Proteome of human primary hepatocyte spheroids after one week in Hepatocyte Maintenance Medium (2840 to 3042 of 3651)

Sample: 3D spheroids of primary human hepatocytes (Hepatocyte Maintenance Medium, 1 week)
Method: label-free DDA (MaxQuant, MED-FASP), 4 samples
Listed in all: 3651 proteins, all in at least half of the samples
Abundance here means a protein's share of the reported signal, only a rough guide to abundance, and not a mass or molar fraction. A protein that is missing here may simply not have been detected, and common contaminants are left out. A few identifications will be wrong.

Attractin (ATRN)	3.1 ppm
DnaJ homolog subfamily B member 12 (DNAJB12)	3.1 ppm, found in 3 of 4
Peroxisomal ATPase PEX1 (PEX1)	3.1 ppm, found in 3 of 4
Protein O-GlcNAcase (OGA)	3.1 ppm, found in 3 of 4
Dynein axonemal heavy chain 8 (DNAH8)	3.1 ppm, found in 3 of 4
Sodium-coupled neutral amino acid transporter 4 (SLC38A4)	3.1 ppm
Ataxin-10 (ATXN10)	3 ppm
Peptidyl-prolyl cis-trans isomerase-like 1 (PPIL1)	3 ppm, found in 2 of 4
Zinc phosphodiesterase ELAC protein 2 (ELAC2)	3 ppm, found in 3 of 4
Interleukin-18 (IL18)	3 ppm, found in 2 of 4
Protein C-mannosyl-transferase DPY19L1 (DPY19L1)	3 ppm
U6 snRNA-associated Sm-like protein LSm7 (LSM7)	3 ppm, found in 2 of 4
DEP domain-containing mTOR-interacting protein (DEPTOR)	3 ppm, found in 3 of 4
Epithelial splicing regulatory protein 2 (ESRP2)	3 ppm, found in 3 of 4
Equilibrative nucleoside transporter 1 (SLC29A1)	3 ppm, found in 3 of 4
Protein kinase C alpha type (PRKCA)	3 ppm, found in 2 of 4
Dual specificity mitogen-activated protein kinase kinase 4 (MAP2K4)	2.9 ppm, found in 2 of 4
Guanosine-3',5'-bis(diphosphate) 3'-pyrophosphohydrolase MESH1 (HDDC3)	2.9 ppm, found in 3 of 4
Phospholipid scramblase 1 (PLSCR1)	2.9 ppm, found in 3 of 4
Ensconsin (MAP7)	2.9 ppm, found in 3 of 4
Antiviral innate immune response receptor RIG-I (RIGI)	2.9 ppm, found in 2 of 4
FERM, ARHGEF and pleckstrin domain-containing protein 1 (FARP1)	2.9 ppm, found in 3 of 4
TSC22 domain family protein 2 (TSC22D2)	2.9 ppm, found in 3 of 4
Protein YIPF5 (YIPF5)	2.9 ppm, found in 3 of 4
RUN and FYVE domain-containing protein 1 (RUFY1)	2.9 ppm, found in 3 of 4
26S proteasome non-ATPase regulatory subunit 9 (PSMD9)	2.9 ppm, found in 2 of 4
Mechanosensitive cation channel TMEM63B (TMEM63B)	2.9 ppm
DnaJ homolog subfamily C member 13 (DNAJC13)	2.9 ppm
Myogenesis-regulating glycosidase (MYORG)	2.9 ppm, found in 3 of 4
Ankyrin repeat domain-containing protein 35 (ANKRD35)	2.9 ppm, found in 2 of 4
Lamin-B2 (LMNB2)	2.9 ppm, found in 3 of 4
FACT complex subunit SPT16 (SUPT16H)	2.9 ppm, found in 3 of 4
Plasma alpha-L-fucosidase (FUCA2)	2.9 ppm, found in 3 of 4
2-oxoglutarate and iron-dependent oxygenase domain-containing protein 2 (OGFOD2)	2.9 ppm
Large ribosomal subunit protein mL50 (MRPL50)	2.9 ppm, found in 2 of 4
Disco-interacting protein 2 homolog B (DIP2B)	2.9 ppm, found in 3 of 4
V-type proton ATPase subunit D (ATP6V1D)	2.9 ppm, found in 2 of 4
Di-N-acetylchitobiase (CTBS)	2.9 ppm, found in 3 of 4
TRPM8 channel-associated factor 1 (TCAF1)	2.8 ppm
Nuclear autoantigenic sperm protein (NASP)	2.8 ppm, found in 3 of 4
LIM domain and actin-binding protein 1 (LIMA1)	2.8 ppm, found in 2 of 4
LYR motif-containing protein 4 (LYRM4)	2.8 ppm, found in 2 of 4
Probable ATP-dependent RNA helicase DDX23 (DDX23)	2.8 ppm, found in 3 of 4
Protein O-mannosyl-transferase TMTC3 (TMTC3)	2.8 ppm
Ultra-long-chain fatty acid omega-hydroxylase (CYP4F22)	2.8 ppm, found in 2 of 4
Small integral membrane protein 20 (SMIM20)	2.8 ppm, found in 2 of 4
Serpin B9 (SERPINB9)	2.8 ppm, found in 3 of 4
La-related protein 7 (LARP7)	2.8 ppm, found in 2 of 4
Cyclin-G-associated kinase (GAK)	2.8 ppm, found in 3 of 4
Deoxyguanosine kinase, mitochondrial (DGUOK)	2.8 ppm, found in 2 of 4
Iron-sulfur cluster co-chaperone protein HscB (HSCB)	2.8 ppm, found in 2 of 4
Ubiquitin-conjugating enzyme E2 D3 (UBE2D3/UBE2D2)	2.8 ppm, found in 3 of 4
Dehydrogenase/reductase SDR family member 11 (DHRS11)	2.8 ppm, found in 3 of 4
RRP12-like protein (RRP12)	2.8 ppm, found in 2 of 4
Protein kish-A (TMEM167A)	2.8 ppm, found in 3 of 4
Protein phosphatase Slingshot homolog 3 (SSH3)	2.8 ppm, found in 3 of 4
N-acetylglutamate synthase, mitochondrial (NAGS)	2.8 ppm, found in 3 of 4
[F-actin]-monooxygenase MICAL3 (MICAL3)	2.8 ppm, found in 3 of 4
Endosomal/lysosomal proton channel TMEM175 (TMEM175)	2.8 ppm
Complement C4-A (C4A)	2.7 ppm, found in 3 of 4
Small integral membrane protein 7 (SMIM7)	2.7 ppm, found in 3 of 4
U6 snRNA-associated Sm-like protein LSm3 (LSM3)	2.7 ppm, found in 3 of 4
Syntaxin-4 (STX4)	2.7 ppm, found in 2 of 4
Cadherin-related family member 5 (CDHR5)	2.7 ppm
Protein phosphatase 1F (PPM1F)	2.7 ppm
Intraflagellar transport protein 25 homolog (IFT25)	2.7 ppm, found in 2 of 4
Galectin-8 (LGALS8)	2.7 ppm, found in 3 of 4
Protein spinster homolog 1 (SPNS1)	2.7 ppm
U1 small nuclear ribonucleoprotein A (SNRPA)	2.7 ppm, found in 2 of 4
Muscleblind-like protein 1 (MBNL1)	2.7 ppm, found in 2 of 4
CCR4-NOT transcription complex subunit 1 (CNOT1)	2.7 ppm, found in 3 of 4
Rhotekin (RTKN)	2.7 ppm
Cytokine-like nuclear factor N-PAC (GLYR1)	2.7 ppm, found in 2 of 4
Long-chain-fatty-acid--CoA ligase 4 (ACSL4)	2.7 ppm, found in 2 of 4
E3 ubiquitin-protein ligase LRSAM1 (LRSAM1)	2.7 ppm
Heat shock 70 kDa protein 4L (HSPA4L)	2.7 ppm
Sorting nexin-18 (SNX18)	2.7 ppm
Pseudouridine-5'-phosphatase (PUDP)	2.7 ppm, found in 3 of 4
rRNA methyltransferase 3, mitochondrial (MRM3)	2.7 ppm, found in 2 of 4
E3 ubiquitin-protein ligase RBX1 (RBX1)	2.7 ppm, found in 2 of 4
Huntingtin (HTT)	2.6 ppm
Cartilage-associated protein (CRTAP)	2.6 ppm, found in 3 of 4
Synaptopodin (SYNPO)	2.6 ppm, found in 2 of 4
Calcium homeostasis endoplasmic reticulum protein (CHERP)	2.6 ppm, found in 2 of 4
Adenylyltransferase and sulfurtransferase MOCS3 (MOCS3)	2.6 ppm, found in 3 of 4
Protein enabled homolog (ENAH)	2.6 ppm, found in 3 of 4
Carbonic anhydrase 14 (CA14)	2.6 ppm, found in 3 of 4
MICOS complex subunit MIC25 (CHCHD6)	2.6 ppm
Probable serine carboxypeptidase CPVL (CPVL)	2.6 ppm
Conserved oligomeric Golgi complex subunit 6 (COG6)	2.6 ppm
Programmed cell death protein 10 (PDCD10)	2.6 ppm, found in 2 of 4
Carboxy-terminal domain RNA polymerase II polypeptide A small phosphatase 1 (CTDSP1)	2.6 ppm
Mitogen-activated protein kinase 14 (MAPK14)	2.6 ppm, found in 2 of 4
RNA-binding protein 12 (RBM12)	2.6 ppm
Ubiquitin-conjugating enzyme E2 R1 (CDC34)	2.6 ppm, found in 3 of 4
Proteasome subunit beta type-9 (PSMB9)	2.6 ppm
RNA-binding protein 4 (RBM4/RBM4B)	2.5 ppm, found in 2 of 4
Glycogen synthase kinase-3 beta (GSK3B)	2.5 ppm, found in 2 of 4
Large ribosomal subunit protein mL48 (MRPL48)	2.5 ppm, found in 3 of 4
Vitamin K-dependent protein S (PROS1)	2.5 ppm, found in 2 of 4
Transportin-3 (TNPO3)	2.5 ppm, found in 3 of 4
Neprilysin (MME)	2.5 ppm, found in 3 of 4
Procollagen C-endopeptidase enhancer 1 (PCOLCE)	2.5 ppm
CYFIP-related Rac1 interactor B (CYRIB)	2.5 ppm
Rab3 GTPase-activating protein catalytic subunit (RAB3GAP1)	2.5 ppm, found in 2 of 4
Transmembrane protein 176B (TMEM176B)	2.5 ppm, found in 3 of 4
Trafficking protein particle complex subunit 3 (TRAPPC3)	2.4 ppm, found in 3 of 4
Tumor protein p63-regulated gene 1-like protein (TPRG1L)	2.4 ppm, found in 3 of 4
FYVE and coiled-coil domain-containing protein 1 (FYCO1)	2.4 ppm
BOS complex subunit TMEM147 (TMEM147)	2.4 ppm, found in 3 of 4
F-box only protein 22 (FBXO22)	2.4 ppm, found in 3 of 4
Protein S100-P (S100P)	2.4 ppm, found in 3 of 4
Small ribosomal subunit protein mS31 (MRPS31)	2.4 ppm, found in 2 of 4
Endonuclease G, mitochondrial (ENDOG)	2.4 ppm, found in 3 of 4
Nuclear cap-binding protein subunit 1 (NCBP1)	2.4 ppm, found in 3 of 4
Syntaxin-18 (STX18)	2.4 ppm, found in 2 of 4
Coiled-coil domain-containing protein 6 (CCDC6)	2.4 ppm, found in 3 of 4
F-box only protein 50 (NCCRP1)	2.4 ppm, found in 3 of 4
Sorting nexin-17 (SNX17)	2.4 ppm
SUN domain-containing protein 2 (SUN2)	2.4 ppm, found in 3 of 4
Torsin-1A (TOR1A)	2.4 ppm, found in 3 of 4
STE20-like serine/threonine-protein kinase (SLK)	2.4 ppm, found in 3 of 4
Apolipoprotein L1 (APOL1)	2.4 ppm
Epidermal growth factor receptor kinase substrate 8 (EPS8)	2.4 ppm
Small ribosomal subunit protein mS40 (MRPS18B)	2.4 ppm, found in 3 of 4
Ubiquitin-associated domain-containing protein 2 (UBAC2)	2.4 ppm
Oligosaccharyltransferase complex subunit OSTC (OSTC)	2.4 ppm, found in 3 of 4
Serine/arginine-rich splicing factor 10 (SRSF10)	2.4 ppm, found in 2 of 4
Nuclear factor NF-kappa-B p105 subunit (NFKB1)	2.3 ppm, found in 3 of 4
Protein SON (SON)	2.3 ppm, found in 3 of 4
YTH domain-containing family protein 3 (YTHDF3)	2.3 ppm, found in 3 of 4
Ankycorbin (RAI14)	2.3 ppm, found in 3 of 4
CDP-diacylglycerol--inositol 3-phosphatidyltransferase (CDIPT)	2.3 ppm, found in 3 of 4
Ribosome-recycling factor, mitochondrial (MRRF)	2.3 ppm, found in 3 of 4
Ribosome production factor 2 homolog (RPF2)	2.3 ppm, found in 3 of 4
Selenoprotein S (SELENOS)	2.3 ppm, found in 3 of 4
Exocyst complex component 3 (EXOC3)	2.3 ppm, found in 3 of 4
Clarin-3 (CLRN3)	2.3 ppm
Transmembrane protein 179B (TMEM179B)	2.3 ppm, found in 3 of 4
Histone H3.2 (H3C15)	2.3 ppm, found in 2 of 4
Trafficking protein particle complex subunit 5 (TRAPPC5)	2.3 ppm
Endoplasmic reticulum lectin 1 (ERLEC1)	2.3 ppm, found in 2 of 4
Antigen peptide transporter 2 (TAP2)	2.3 ppm, found in 3 of 4
Transmembrane protein 160 (TMEM160)	2.3 ppm
Sulfiredoxin-1 (SRXN1)	2.3 ppm
Coiled-coil and C2 domain-containing protein 1A (CC2D1A)	2.3 ppm
Myosin-11 (MYH11)	2.2 ppm, found in 2 of 4
Electron transfer flavoprotein regulatory factor 1 (ETFRF1)	2.2 ppm, found in 2 of 4
H(+)/Cl(-) exchange transporter 7 (CLCN7)	2.2 ppm, found in 3 of 4
Serine/arginine-rich splicing factor 9 (SRSF9)	2.2 ppm, found in 3 of 4
Alpha-1,2-mannosyltransferase ALG9 (ALG9)	2.2 ppm, found in 3 of 4
Small ribosomal subunit protein uS5m (MRPS5)	2.2 ppm, found in 3 of 4
Symplekin (SYMPK)	2.2 ppm
Telomerase RNA component interacting RNase (TRIR)	2.2 ppm, found in 3 of 4
SH3 domain-binding glutamic acid-rich-like protein 2 (SH3BGRL2)	2.2 ppm, found in 2 of 4
NAD(P)H oxidoreductase RTN4IP1, mitochondrial (RTN4IP1)	2.2 ppm, found in 2 of 4
Serine incorporator 1 (SERINC1)	2.2 ppm
Golgi SNAP receptor complex member 2 (GOSR2)	2.2 ppm, found in 2 of 4
Kinesin-like protein KIF1C (KIF1C)	2.2 ppm, found in 3 of 4
Ubiquitin-like modifier-activating enzyme 7 (UBA7)	2.2 ppm, found in 2 of 4
Nardilysin (NRDC)	2.2 ppm, found in 2 of 4
Protein FAM210A (FAM210A)	2.2 ppm, found in 2 of 4
Golgi apparatus membrane protein TVP23 homolog B (TVP23B/TVP23C)	2.2 ppm, found in 2 of 4
NF-kappa-B essential modulator (IKBKG)	2.1 ppm, found in 2 of 4
Pirin (PIR)	2.1 ppm, found in 2 of 4
Protein odr-4 homolog (ODR4)	2.1 ppm, found in 2 of 4
Nesprin-2 (SYNE2)	2.1 ppm, found in 3 of 4
Armadillo repeat-containing protein 1 (ARMC1)	2.1 ppm, found in 3 of 4
Growth hormone-regulated TBC protein 1 (GRTP1)	2.1 ppm, found in 3 of 4
Equilibrative nucleobase transporter 1 (SLC43A3)	2.1 ppm, found in 2 of 4
Oxysterol-binding protein-related protein 9 (OSBPL9)	2.1 ppm, found in 2 of 4
Conserved oligomeric Golgi complex subunit 5 (COG5)	2.1 ppm, found in 3 of 4
Reticulocalbin-3 (RCN3)	2.1 ppm, found in 3 of 4
Peroxynitrite isomerase THAP4 (THAP4)	2.1 ppm, found in 2 of 4
Tumor necrosis factor receptor type 1-associated DEATH domain protein (TRADD)	2.1 ppm, found in 3 of 4
Exocyst complex component 1 (EXOC1)	2.1 ppm, found in 3 of 4
Guanine nucleotide-binding protein G(s) subunit alpha isoforms XLas (GNAS)	2.1 ppm
Enhancer of mRNA-decapping protein 4 (EDC4)	2.1 ppm
Motile sperm domain-containing protein 2 (MOSPD2)	2.1 ppm, found in 3 of 4
Interferon regulatory factor 3 (IRF3)	2.1 ppm
Myristoylated alanine-rich C-kinase substrate (MARCKS)	2.1 ppm, found in 2 of 4
Angiopoietin-related protein 4 (ANGPTL4)	2.1 ppm
E3 ubiquitin-protein ligase TRIM21 (TRIM21)	2.1 ppm, found in 3 of 4
RelA-associated inhibitor (PPP1R13L)	2.1 ppm, found in 3 of 4
Protein phosphatase 1 regulatory subunit 14B (PPP1R14B)	2.1 ppm, found in 3 of 4
Dol-P-Man:Man(5)GlcNAc(2)-PP-Dol alpha-1,3-mannosyltransferase (ALG3)	2.1 ppm, found in 3 of 4
RNA-binding protein FXR2 (FXR2)	2.1 ppm
BRISC complex subunit Abraxas 2 (ABRAXAS2)	2 ppm, found in 3 of 4
Dual E2 ubiquitin-conjugating enzyme/E3 ubiquitin-protein ligase BIRC6 (BIRC6)	2 ppm, found in 3 of 4
N-acylethanolamine-hydrolyzing acid amidase (NAAA)	2 ppm, found in 2 of 4
Electrogenic sodium bicarbonate cotransporter 1 (SLC4A4)	2 ppm, found in 3 of 4
StAR-related lipid transfer protein 5 (STARD5)	2 ppm, found in 2 of 4
Exocyst complex component 2 (EXOC2)	2 ppm, found in 2 of 4
Iron-sulfur clusters transporter ABCB7, mitochondrial (ABCB7)	2 ppm, found in 2 of 4
mRNA cap guanine-N(7) methyltransferase (RNMT)	2 ppm, found in 2 of 4
Vinexin (SORBS3)	2 ppm, found in 3 of 4
Large ribosomal subunit protein bL17m (MRPL17)	2 ppm
Heat shock 70 kDa protein 14 (HSPA14)	2 ppm, found in 2 of 4
Phenylalanine--tRNA ligase, mitochondrial (FARS2)	2 ppm
Sodium-dependent phosphate transporter 2 (SLC20A2)	2 ppm, found in 2 of 4
Exportin-T (XPOT)	2 ppm
DnaJ homolog subfamily C member 7 (DNAJC7)	2 ppm
Complement factor H-related protein 1 (CFHR1)	2 ppm, found in 2 of 4